== Phosphorylation site changes in human SW-480 colorectal adenocarcinoma cells treated with the phosphatase inhibitor LB-100 (rows 1–262 of 3671) ==

SW-480 colorectal adenocarcinoma cells were exposed to 4 µM LB-100 for 12 hours and compared with untreated cells. LB-100 is a small-molecule inhibitor of the serine/threonine phosphatases PP2A and PP5, so sites these enzymes normally dephosphorylate should gain phosphate. Other sites can lose phosphate through secondary effects on kinases and other signalling. Phosphopeptides were enriched from whole-cell digests and quantified by label-free mass spectrometry.

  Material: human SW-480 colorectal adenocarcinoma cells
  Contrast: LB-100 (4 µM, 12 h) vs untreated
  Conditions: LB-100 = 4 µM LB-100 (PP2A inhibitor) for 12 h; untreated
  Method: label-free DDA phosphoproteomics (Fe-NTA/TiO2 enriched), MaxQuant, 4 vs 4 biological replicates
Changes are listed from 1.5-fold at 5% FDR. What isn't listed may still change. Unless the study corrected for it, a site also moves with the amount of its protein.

Of 11190 phosphorylation sites tested, 2286 were higher and 1385 lower in “LB-100” than in “untreated”.

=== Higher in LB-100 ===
  HMGN1 S8 – Non-histone chromosomal protein HMG-14 [P05114] — 17×, 3/3 agree
  ZFP36L1 S54 – mRNA decay activator protein ZFP36L1 [Q07352] — 16×, 4/4 agree
  ZFP36L1 S92 – mRNA decay activator protein ZFP36L1 [Q07352] — 16×, 4/4 agree
  ZC3HAV1 S387 – Zinc finger CCCH-type antiviral protein 1 [Q7Z2W4] — 13×, 4/4 agree
  GATAD2A S113 – Transcriptional repressor p66-alpha [Q86YP4] — 12×, 4/4 agree
  NASP S726 – Nuclear autoantigenic sperm protein [P49321] — 11×, 4/4 agree
  OXR1 S307 – Oxidation resistance protein 1 [Q8N573] — 11×, 4/4 agree
  HMGN1 S7 – Non-histone chromosomal protein HMG-14 [P05114] — 11×, 4/4 agree
  DTD1 S196 – D-aminoacyl-tRNA deacylase 1 [Q8TEA8] — 10×, 4/4 agree
  SLMAP S148 – Sarcolemmal membrane-associated protein [Q14BN4] — 10×, 4/4 agree
  HUWE1 S1903 – E3 ubiquitin-protein ligase HUWE1 [Q7Z6Z7] — 10×, 4/4 agree
  URI1 T492 – Unconventional prefoldin RPB5 interactor 1 [O94763] — 9.8×, 4/4 agree
  NOP2 S58 – 28S rRNA (cytosine(4447)-C(5))-methyltransferase [P46087] — 9.2×, 4/4 agree
  ZFP36L1 S192 – mRNA decay activator protein ZFP36L1 [Q07352] — 9×, 4/4 agree
  METAP2 S45 – Methionine aminopeptidase 2 [P50579] — 8.7×, 4/4 agree
  PPP1CB T316 – Serine/threonine-protein phosphatase PP1-beta catalytic subunit [P62140] — 8.7×, 4/4 agree
  CCDC86 S255 – Coiled-coil domain-containing protein 86 [Q9H6F5] — 8.5×, 4/4 agree
  SFPQ T226 – Splicing factor, proline- and glutamine-rich [P23246] — 8.4×, 4/4 agree
  NUMA1 S2003 – Nuclear mitotic apparatus protein 1 [Q14980] — 8.4×, 3/3 agree
  LIMA1 T57 – LIM domain and actin-binding protein 1 [Q9UHB6] — 8.3×, 4/4 agree
  HNRNPA1 S338 – Heterogeneous nuclear ribonucleoprotein A1 [P09651] — 8.3×, 4/4 agree
  YTHDC1 S152 – YTH domain-containing protein 1 [Q96MU7] — 8.2×, 4/4 agree
  PRR14 T363 – Proline-rich protein 14 [Q9BWN1] — 8×, 3/3 agree
  LAD1 S38 – Ladinin-1 [O00515] — 7.9×, 4/4 agree
  RSF1 S392 – Remodeling and spacing factor 1 [Q96T23] — 7.8×, 4/4 agree
  NEMF S831 – Ribosome quality control complex subunit NEMF [O60524] — 7.8×, 4/4 agree
  IFRD1 S15 – Interferon-related developmental regulator 1 [O00458] — 7.6×, 3/3 agree
  ZFP36L2/ZFP36L1 S490 – mRNA decay activator protein ZFP36L2 [P47974] — 7.6×, 4/4 agree
  CCT2 S260 – T-complex protein 1 subunit beta [P78371] — 7.4×, 4/4 agree
  LMNA S403 – Prelamin-A/C [P02545] — 7.3×, 4/4 agree
  MTA2 T540 – Metastasis-associated protein MTA2 [O94776] — 7.3×, 2/2 agree
  PRRC2C S1013 – Protein PRRC2C [Q9Y520] — 7.2×, 4/4 agree
  ATAD2 S41 – ATPase family AAA domain-containing protein 2 [Q6PL18] — 7.2×, 4/4 agree
  CTNNA1 S652 – Catenin alpha-1 [P35221] — 7.2×, 4/4 agree
  CENPA S32 – Histone H3-like centromeric protein A [P49450] — 7.1×, 4/4 agree
  WDR74 S361 – WD repeat-containing protein 74 [Q6RFH5] — 7.1×, 4/4 agree
  DYNC1LI1 S516 – Cytoplasmic dynein 1 light intermediate chain 1 [Q9Y6G9] — 7×, 4/4 agree
  AKAP12 S514 – A-kinase anchor protein 12 [Q02952] — 7×, 4/4 agree
  PPP1R15A S143 – Protein phosphatase 1 regulatory subunit 15A [O75807] — 6.8×, 4/4 agree
  PBK S59 – Lymphokine-activated killer T-cell-originated protein kinase [Q96KB5] — 6.8×, 4/4 agree
  CPEB4 S252 – Cytoplasmic polyadenylation element-binding protein 4 [Q17RY0] — 6.7×, 3/3 agree
  MACF1 S6967 – Microtubule-actin cross-linking factor 1, isoforms 1/2/3/4/5 [Q9UPN3] — 6.6×, 3/3 agree
  MAPRE1 S155 – Microtubule-associated protein RP/EB family member 1 [Q15691] — 6.6×, 4/4 agree
  PRKD3 S213 – Serine/threonine-protein kinase D3 [O94806] — 6.5×, 4/4 agree
  H3-3A S29 – Histone H3.3 [P84243] — 6.5×, 4/4 agree
  PPP1CA T320 – Serine/threonine-protein phosphatase PP1-alpha catalytic subunit [P62136] — 6.4×, 4/4 agree
  SH2D4A S261 – SH2 domain-containing protein 4A [Q9H788] — 6.4×, 4/4 agree
  KPNA2 T9 – Importin subunit alpha-1 [P52292] — 6.4×, 3/3 agree
  NPM1 S218 – Nucleophosmin [P06748] — 6.4×, 4/4 agree
  PHLDB2 S212 – Pleckstrin homology-like domain family B member 2 [Q86SQ0] — 6.3×, 4/4 agree
  NIFK S218 – MKI67 FHA domain-interacting nucleolar phosphoprotein [Q9BYG3] — 6.2×, 4/4 agree
  EIF4H S24 – Eukaryotic translation initiation factor 4H [Q15056] — 6.2×, 4/4 agree
  YBX1 S209 – Y-box-binding protein 1 [P67809] — 6.1×, 4/4 agree
  PARVA S28 – Alpha-parvin [Q9NVD7] — 6.1×, 4/4 agree
  EIF4B T420 – Eukaryotic translation initiation factor 4B [P23588] — 6.1×, 4/4 agree
  CAST S133 – Calpastatin [P20810] — 6×, 4/4 agree
  POLR1E S385 – DNA-directed RNA polymerase I subunit RPA49 [Q9GZS1] — 6×, 4/4 agree
  PRRC2B S939 – Protein PRRC2B [Q5JSZ5] — 6×, 4/4 agree
  VIM S7 – Vimentin [P08670] — 5.9×, 4/4 agree
  KDM2B S795 – Lysine-specific demethylase 2B [Q8NHM5] — 5.8×, 4/4 agree
  SMARCAD1 S79 – SWI/SNF-related matrix-associated actin-dependent regulator of chromatin subfamily A containing DEAD/H box 1 [Q9H4L7] — 5.8×, 4/4 agree
  ZRANB2 S9 – Zinc finger Ran-binding domain-containing protein 2 [O95218] — 5.8×, 3/3 agree
  FAM120A T991 – Constitutive coactivator of PPAR-gamma-like protein 1 [Q9NZB2] — 5.8×, 4/4 agree
  DYNC1LI1 T513 – Cytoplasmic dynein 1 light intermediate chain 1 [Q9Y6G9] — 5.8×, 4/4 agree
  ZNF845 T658 – Zinc finger protein 845 [Q96IR2] — 5.7×, 4/4 agree
  LMO7 S751 – LIM domain only protein 7 [Q8WWI1] — 5.7×, 3/3 agree
  SMARCC2 S321 – SWI/SNF complex subunit SMARCC2 [Q8TAQ2] — 5.7×, 2/2 agree
  LSG1 T417 – Large subunit GTPase 1 homolog [Q9H089] — 5.7×, 4/4 agree
  NUMA1 S1991 – Nuclear mitotic apparatus protein 1 [Q14980] — 5.7×, 4/4 agree
  NDRG1 S336 – Protein NDRG1 [Q92597] — 5.7×, 4/4 agree
  ANAPC1 S362 – Anaphase-promoting complex subunit 1 [Q9H1A4] — 5.6×, 4/4 agree
  LIMA1 S369 – LIM domain and actin-binding protein 1 [Q9UHB6] — 5.6×, 4/4 agree
  THOC5 T328 – THO complex subunit 5 [Q13769] — 5.6×, 4/4 agree
  CDCA5 T159 – Sororin [Q96FF9] — 5.6×, 4/4 agree
  SMTN S341 – Smoothelin [P53814] — 5.6×, 4/4 agree
  RBM17 S169 – Splicing factor 45 [Q96I25] — 5.6×, 4/4 agree

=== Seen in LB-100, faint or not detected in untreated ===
  KRT8 S35 – Keratin, type II cytoskeletal 8 [P05787] — 4/4 replicates
  MECP2 S78 – Methyl-CpG-binding protein 2 [P51608] — 4/4 replicates
  OXR1 S388 – Oxidation resistance protein 1 [Q8N573] — 4/4 replicates
  PLEC S2039 – Plectin [Q15149] — 4/4 replicates
  URI1 S372 – Unconventional prefoldin RPB5 interactor 1 [O94763] — 4/4 replicates
  SMTN S514 – Smoothelin [P53814] — 4/4 replicates
  TJAP1 T422 – Tight junction-associated protein 1 [Q5JTD0] — 4/4 replicates
  LAD1 S301 – Ladinin-1 [O00515] — 4/4 replicates
  GAPVD1 S1019 – GTPase-activating protein and VPS9 domain-containing protein 1 [Q14C86] — 4/4 replicates
  EIF5B S435 – Eukaryotic translation initiation factor 5B [O60841] — 4/4 replicates
  SIPA1L1 S1632 – Signal-induced proliferation-associated 1-like protein 1 [O43166] — 4/4 replicates
  LAD1 S39 – Ladinin-1 [O00515] — 4/4 replicates
  AKAP12 S1691 – A-kinase anchor protein 12 [Q02952] — 4/4 replicates
  RB1 S919 – Retinoblastoma-associated protein [P06400] — 4/4 replicates
  C5orf24 S121 – UPF0461 protein C5orf24 [Q7Z6I8] — 4/4 replicates
  ANKHD1 S1670 – Ankyrin repeat and KH domain-containing protein 1 [Q8IWZ3] — 4/4 replicates
  STK10 S514 – Serine/threonine-protein kinase 10 [O94804] — 4/4 replicates
  CDCA2 S98 – Cell division cycle-associated protein 2 [Q69YH5] — 4/4 replicates
  ZMYM4 S1181 – Zinc finger MYM-type protein 4 [Q5VZL5] — 4/4 replicates
  RIF1 S1542 – Telomere-associated protein RIF1 [Q5UIP0] — 4/4 replicates
  ZNF106 T640 – Zinc finger protein 106 [Q9H2Y7] — 4/4 replicates
  PPP2R3A S181 – Serine/threonine-protein phosphatase 2A regulatory subunit B'' subunit alpha [Q06190] — 4/4 replicates
  KRT18 S30 – Keratin, type I cytoskeletal 18 [P05783] — 4/4 replicates
  CDKN2AIP S131 – CDKN2A-interacting protein [Q9NXV6] — 4/4 replicates
  CEP350 S692 – Centrosome-associated protein 350 [Q5VT06] — 4/4 replicates
  AKAP12 T1484 – A-kinase anchor protein 12 [Q02952] — 4/4 replicates
  TTK S321 – Dual specificity protein kinase TTK [P33981] — 4/4 replicates
  CTDSPL2 S9 – CTD small phosphatase-like protein 2 [Q05D32] — 4/4 replicates
  RBM20 S1210 – RNA-binding protein 20 [Q5T481] — 4/4 replicates
  KIF1A S419 – Kinesin-like protein KIF1A [Q12756] — 4/4 replicates
  TUFT1 S378 – Tuftelin [Q9NNX1] — 4/4 replicates
  ILF3 S762 – Interleukin enhancer-binding factor 3 [Q12906] — 4/4 replicates
  OSBPL10 S209 – Oxysterol-binding protein-related protein 10 [Q9BXB5] — 4/4 replicates
  JPT1 S28 – Jupiter microtubule associated homolog 1 [Q9UK76] — 4/4 replicates
  MTDH S111 – Protein LYRIC [Q86UE4] — 4/4 replicates
  TRIM28 S471 – Transcription intermediary factor 1-beta [Q13263] — 4/4 replicates
  ASPM S170 – Abnormal spindle-like microcephaly-associated protein [Q8IZT6] — 4/4 replicates
  DMTN S289 – Dematin [Q08495] — 4/4 replicates
  NDRG1 S362 – Protein NDRG1 [Q92597] — 4/4 replicates
  CAMSAP1 S629 – Calmodulin-regulated spectrin-associated protein 1 [Q5T5Y3] — 4/4 replicates
  RREB1 S1238 – Ras-responsive element-binding protein 1 [Q92766] — 4/4 replicates
  KIAA1143 S115 – Uncharacterized protein KIAA1143 [Q96AT1] — 4/4 replicates
  PEX19 S35 – Peroxisomal biogenesis factor 19 [P40855] — 4/4 replicates
  RPTOR T917 – Regulatory-associated protein of mTOR [Q8N122] — 4/4 replicates
  PCNP T139 – PEST proteolytic signal-containing nuclear protein [Q8WW12] — 4/4 replicates
  SCYL2 T708 – SCY1-like protein 2 [Q6P3W7] — 4/4 replicates
  MAZ S302 – Myc-associated zinc finger protein [P56270] — 4/4 replicates
  PDCD6IP T738 – Programmed cell death 6-interacting protein [Q8WUM4] — 4/4 replicates
  ANKRD11 S2374 – Ankyrin repeat domain-containing protein 11 [Q6UB99] — 4/4 replicates
  MKI67 T328 – Proliferation marker protein Ki-67 [P46013] — 4/4 replicates
  MARK2 S535 – Serine/threonine-protein kinase MARK2 [Q7KZI7] — 4/4 replicates
  ECT2 S861 – Protein ECT2 [Q9H8V3] — 4/4 replicates
  TCOF1 S369 – Treacle protein [Q13428] — 4/4 replicates
  ARFIP2 S72 – Arfaptin-2 [P53365] — 4/4 replicates
  EEIG1 S311 – Early estrogen-induced gene 1 protein [Q5T9C2] — 4/4 replicates
  OXR1 S458 – Oxidation resistance protein 1 [Q8N573] — 4/4 replicates
  MARK2 S631 – Serine/threonine-protein kinase MARK2 [Q7KZI7] — 4/4 replicates
  ZC3H11B/ZC3H11A S760 – Zinc finger CCCH domain-containing protein 11B [A0A1B0GTU1] — 4/4 replicates
  ATP2A2 T499 – Sarcoplasmic/endoplasmic reticulum calcium ATPase 2 [P16615] — 4/4 replicates
  PRRC2A S456 – Protein PRRC2A [P48634] — 4/4 replicates
  ZFP36L1 S90 – mRNA decay activator protein ZFP36L1 [Q07352] — 4/4 replicates
  GLI2 S941 – Zinc finger protein GLI2 [P10070] — 4/4 replicates
  HUWE1 S3165 – E3 ubiquitin-protein ligase HUWE1 [Q7Z6Z7] — 4/4 replicates
  TJP1 T1567 and/or S1570 – Tight junction protein 1 [Q07157] — 4/4 replicates
  ZFP36 S60 – mRNA decay activator protein ZFP36 [P26651] — 4/4 replicates
  PYM1 T72 – Partner of Y14 and mago [Q9BRP8] — 4/4 replicates
  NOP2 S675 – 28S rRNA (cytosine(4447)-C(5))-methyltransferase [P46087] — 4/4 replicates
  PAWR S108 – PRKC apoptosis WT1 regulator protein [Q96IZ0] — 4/4 replicates
  FOS S133 – Protein c-Fos [P01100] — 4/4 replicates
  ARFGAP1 S150 – ADP-ribosylation factor GTPase-activating protein 1 [Q8N6T3] — 4/4 replicates
  NHERF1 S46 – Na(+)/H(+) exchange regulatory cofactor NHE-RF1 [O14745] — 4/4 replicates
  SAE1 S185 – SUMO-activating enzyme subunit 1 [Q9UBE0] — 4/4 replicates
  GIGYF2 S201 – GRB10-interacting GYF protein 2 [Q6Y7W6] — 4/4 replicates
  CDC25B S160 – M-phase inducer phosphatase 2 [P30305] — 4/4 replicates
  ARHGEF2 S696 – Rho guanine nucleotide exchange factor 2 [Q92974] — 4/4 replicates
  FMNL1 T1020 – Formin-like protein 1 [O95466] — 4/4 replicates

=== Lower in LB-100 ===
  SRRM2 T1974 – Serine/arginine repetitive matrix protein 2 [Q9UQ35] — 49×, 4/4 agree
  DDX46 S804 – Probable ATP-dependent RNA helicase DDX46 [Q7L014] — 13×, 4/4 agree
  PLEC S4382 – Plectin [Q15149] — 9.1×, 4/4 agree
  LIN52 S53 – Protein lin-52 homolog [Q52LA3] — 7.6×, 2/2 agree
  TRA2B S99 – Transformer-2 protein homolog beta [P62995] — 7.3×, 4/4 agree
  OSBP S351 – Oxysterol-binding protein 1 [P22059] — 6.9×, 4/4 agree
  CHAMP1 S308 – Chromosome alignment-maintaining phosphoprotein 1 [Q96JM3] — 6.1×, 3/3 agree
  MAST2 S876 – Microtubule-associated serine/threonine-protein kinase 2 [Q6P0Q8] — 5.8×, 4/4 agree
  KCNQ1 S407 – Potassium voltage-gated channel subfamily KQT member 1 [P51787] — 5.5×, 4/4 agree
  PSIP1 T272 – PC4 and SFRS1-interacting protein [O75475] — 5.3×, 4/4 agree
  MSX1 S136 – Homeobox protein MSX-1 [P28360] — 5.2×, 2/2 agree
  PCM1 S116 and/or S119 – Pericentriolar material 1 protein [Q15154] — 5.2×, 2/2 agree
  NECTIN1 S435 – Nectin-1 [Q15223] — 5×, 3/3 agree
  NECTIN1 S434 – Nectin-1 [Q15223] — 4.9×, 3/3 agree
  GOLGA1 S41 – Golgin subfamily A member 1 [Q92805] — 4.8×, 3/3 agree
  CLK3 S135 – Dual specificity protein kinase CLK3 [P49761] — 4.6×, 2/2 agree
  KMT2A S171 – Histone-lysine N-methyltransferase 2A [Q03164] — 4.6×, 2/2 agree
  ZC3H18 S110 – Zinc finger CCCH domain-containing protein 18 [Q86VM9] — 4.4×, 4/4 agree
  RBM10 S61 – RNA-binding protein 10 [P98175] — 4.4×, 4/4 agree
  PALM T141 – Paralemmin-1 [O75781] — 4.4×, 2/2 agree
  CCDC86 S110 – Coiled-coil domain-containing protein 86 [Q9H6F5] — 4.2×, 4/4 agree
  SCAF4 S154 – SR-related and CTD-associated factor 4 [O95104] — 4.2×, 3/3 agree
  RPAP3 S116 – RNA polymerase II-associated protein 3 [Q9H6T3] — 4.2×, 4/4 agree
  PRPF40A S933 – Pre-mRNA-processing factor 40 homolog A [O75400] — 4×, 4/4 agree
  CBX5 S14 – Chromobox protein homolog 5 [P45973] — 3.9×, 4/4 agree
  MPHOSPH10 S242 – U3 small nucleolar ribonucleoprotein protein MPP10 [O00566] — 3.9×, 2/2 agree
  NCOR1 S999 – Nuclear receptor corepressor 1 [O75376] — 3.9×, 4/4 agree
  HCFC1 S2020 – Host cell factor 1 [P51610] — 3.9×, 4/4 agree
  MAST2 S74 – Microtubule-associated serine/threonine-protein kinase 2 [Q6P0Q8] — 3.7×, 3/3 agree
  ASCL2 S142 – Achaete-scute homolog 2 [Q99929] — 3.6×, 2/2 agree
  WIZ S1012 – Protein Wiz [O95785] — 3.6×, 4/4 agree
  FRMD6 S544 – FERM domain-containing protein 6 [Q96NE9] — 3.6×, 4/4 agree
  SRSF8 S281 – Serine/arginine-rich splicing factor 8 [Q9BRL6] — 3.6×, 2/2 agree
  LEMD2 S138 and/or S139 – LEM domain-containing protein 2 [Q8NC56] — 3.4×, 4/4 agree
  RERE S679 – Arginine-glutamic acid dipeptide repeats protein [Q9P2R6] — 3.4×, 4/4 agree
  EPB41L4A S543 – Band 4.1-like protein 4A [Q9HCS5] — 3.4×, 4/4 agree
  FAM169A S376 – Soluble lamin-associated protein of 75 kDa [Q9Y6X4] — 3.4×, 4/4 agree
  PRPF40A S935 – Pre-mRNA-processing factor 40 homolog A [O75400] — 3.3×, 3/3 agree
  USP36 S613 – Ubiquitin carboxyl-terminal hydrolase 36 [Q9P275] — 3.3×, 3/3 agree
  KMT2A S3511 – Histone-lysine N-methyltransferase 2A [Q03164] — 3.3×, 4/4 agree
  HERPUD2 S93 – Homocysteine-responsive endoplasmic reticulum-resident ubiquitin-like domain member 2 protein [Q9BSE4] — 3.3×, 2/2 agree
  BUD13 S240 – BUD13 homolog [Q9BRD0] — 3.3×, 4/4 agree
  SNTA1 S201 – Alpha-1-syntrophin [Q13424] — 3.2×, 4/4 agree
  ZDHHC5 S593 – Palmitoyltransferase ZDHHC5 [Q9C0B5] — 3.2×, 4/4 agree
  PCM1 S1188 – Pericentriolar material 1 protein [Q15154] — 3.2×, 4/4 agree
  NGFR S308 – Tumor necrosis factor receptor superfamily member 16 [P08138] — 3.2×, 2/2 agree
  PPP4R2 S226 – Serine/threonine-protein phosphatase 4 regulatory subunit 2 [Q9NY27] — 3.1×, 4/4 agree
  EVA1A S114 – Protein eva-1 homolog A [Q9H8M9] — 3.1×, 4/4 agree
  PAPOLA S545 – Poly(A) polymerase alpha [P51003] — 3.1×, 2/2 agree
  NGFR S311 – Tumor necrosis factor receptor superfamily member 16 [P08138] — 3.1×, 4/4 agree
  SHROOM2 S922 – Protein Shroom2 [Q13796] — 3.1×, 3/3 agree
  NECTIN1 S422 – Nectin-1 [Q15223] — 3.1×, 4/4 agree
  PRKAR1B S83 – cAMP-dependent protein kinase type I-beta regulatory subunit [P31321] — 3.1×, 4/4 agree
  RPAP3 S119 – RNA polymerase II-associated protein 3 [Q9H6T3] — 3.1×, 4/4 agree
  CDK12 S681 – Cyclin-dependent kinase 12 [Q9NYV4] — 3.1×, 4/4 agree
  LIN37 S137 – Protein lin-37 homolog [Q96GY3] — 3.1×, 4/4 agree
  PEX14 S275 – Peroxisomal membrane protein PEX14 [O75381] — 3.1×, 4/4 agree
  CALR S69 – Calreticulin [P27797] — 3.1×, 3/3 agree
  SRSF8 S273 – Serine/arginine-rich splicing factor 8 [Q9BRL6] — 3×, 2/2 agree
  TNS2 S832 – Tensin-2 [Q63HR2] — 3×, 4/4 agree
  RBM34 S28 – RNA-binding protein 34 [P42696] — 2.9×, 3/3 agree
  CDK12 S325 – Cyclin-dependent kinase 12 [Q9NYV4] — 2.9×, 4/4 agree
  EDAR S283 – Tumor necrosis factor receptor superfamily member EDAR [Q9UNE0] — 2.9×, 4/4 agree
  RANBP2 S2900 – E3 SUMO-protein ligase RanBP2 [P49792] — 2.9×, 4/4 agree
  HNRNPC S238 – Heterogeneous nuclear ribonucleoproteins C1/C2 [P07910] — 2.9×, 3/3 agree
  ZC3H13 S986 – Zinc finger CCCH domain-containing protein 13 [Q5T200] — 2.9×, 3/3 agree
  RPAP3 S121 – RNA polymerase II-associated protein 3 [Q9H6T3] — 2.9×, 4/4 agree
  OIP5 T14 – Protein Mis18-beta [O43482] — 2.8×, 2/2 agree
  DLG5 S264 – Disks large homolog 5 [Q8TDM6] — 2.8×, 2/2 agree
  SRRM1 S754 – Serine/arginine repetitive matrix protein 1 [Q8IYB3] — 2.8×, 4/4 agree
  NELFB S557 – Negative elongation factor B [Q8WX92] — 2.8×, 4/4 agree
  MKI67 S2528 – Proliferation marker protein Ki-67 [P46013] — 2.8×, 4/4 agree
  RBM5 S78 – RNA-binding protein 5 [P52756] — 2.8×, 4/4 agree
  AFF1 S245 – AF4/FMR2 family member 1 [P51825] — 2.8×, 3/3 agree
  ZNF446 S137 – Zinc finger protein 446 [Q9NWS9] — 2.8×, 4/4 agree

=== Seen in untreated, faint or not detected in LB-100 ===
  SRRM1 S657 – Serine/arginine repetitive matrix protein 1 [Q8IYB3] — 4/4 replicates
  EVPL S2025 – Envoplakin [Q92817] — 4/4 replicates
  SPRYD4 T125 and/or Y126 – SPRY domain-containing protein 4 [Q8WW59] — 4/4 replicates
  ZNF106 S641 – Zinc finger protein 106 [Q9H2Y7] — 4/4 replicates
  CWF19L2 S479 – CWF19-like protein 2 [Q2TBE0] — 4/4 replicates
  HDAC4 S632 – Histone deacetylase 4 [P56524] — 4/4 replicates
  ASCL2 S28 – Achaete-scute homolog 2 [Q99929] — 4/4 replicates
  RBBP8 S327 – DNA endonuclease RBBP8 [Q99708] — 4/4 replicates
  AXIN2 S70 – Axin-2 [Q9Y2T1] — 4/4 replicates
  CHAMP1 S319 – Chromosome alignment-maintaining phosphoprotein 1 [Q96JM3] — 4/4 replicates
  FGFBP1 S80 – Fibroblast growth factor-binding protein 1 [Q14512] — 4/4 replicates
  PHF10 S12 – PHD finger protein 10 [Q8WUB8] — 4/4 replicates
  YEATS2 S627 – YEATS domain-containing protein 2 [Q9ULM3] — 4/4 replicates
  MDC1 S108 – Mediator of DNA damage checkpoint protein 1 [Q14676] — 4/4 replicates
  ANKHD1 S1669 – Ankyrin repeat and KH domain-containing protein 1 [Q8IWZ3] — 4/4 replicates
  ZNF513 S253 – Zinc finger protein 513 [Q8N8E2] — 4/4 replicates
  SPEN S2366 – Msx2-interacting protein [Q96T58] — 4/4 replicates
  NAV2 S1280 – Neuron navigator 2 [Q8IVL1] — 4/4 replicates
  ZNRF2 S82 – E3 ubiquitin-protein ligase ZNRF2 [Q8NHG8] — 4/4 replicates
  ZMYM3 T826 – Zinc finger MYM-type protein 3 [Q14202] — 4/4 replicates
  FZD7 S568 – Frizzled-7 [O75084] — 4/4 replicates
  ZMYND8 S24 – MYND-type zinc finger-containing chromatin reader ZMYND8 [Q9ULU4] — 4/4 replicates
  CIZ1 S350 – Cip1-interacting zinc finger protein [Q9ULV3] — 4/4 replicates
  TBC1D4 S754 – TBC1 domain family member 4 [O60343] — 4/4 replicates
  KMT2B S493 – Histone-lysine N-methyltransferase 2B [Q9UMN6] — 4/4 replicates
  PRP4K S852 – Serine/threonine-protein kinase PRP4 homolog [Q13523] — 4/4 replicates
  ABCC1 S919 – Multidrug resistance-associated protein 1 [P33527] — 4/4 replicates
  KDM2B S497 – Lysine-specific demethylase 2B [Q8NHM5] — 4/4 replicates
  CCDC138 S149 – Coiled-coil domain-containing protein 138 [Q96M89] — 4/4 replicates
  DCAF10 S92 – DDB1- and CUL4-associated factor 10 [Q5QP82] — 4/4 replicates
  NUMA1 S1853 – Nuclear mitotic apparatus protein 1 [Q14980] — 4/4 replicates
  CEP350 S1818 – Centrosome-associated protein 350 [Q5VT06] — 4/4 replicates
  HIPK2 Y361 – Homeodomain-interacting protein kinase 2 [Q9H2X6] — 4/4 replicates
  PARD3B S352 – Partitioning defective 3 homolog B [Q8TEW8] — 4/4 replicates
  ATRX S596 – Transcriptional regulator ATRX [P46100] — 4/4 replicates

Several sites on the mRNA decay factor ZFP36L1 and on the chromatin protein HMGN1 are among the strongest gains, alongside sites on splicing and RNA-binding proteins such as SFPQ, HNRNPA1 and YTHDC1. Many of the strongest losses fall on splicing regulators, including SRRM2, DDX46, TRA2B, CLK3, RBM10 and PRPF40A. The values are not corrected for total protein level, so some site changes may partly reflect changes in protein amount, such as for the Wnt target genes AXIN2 and ASCL2.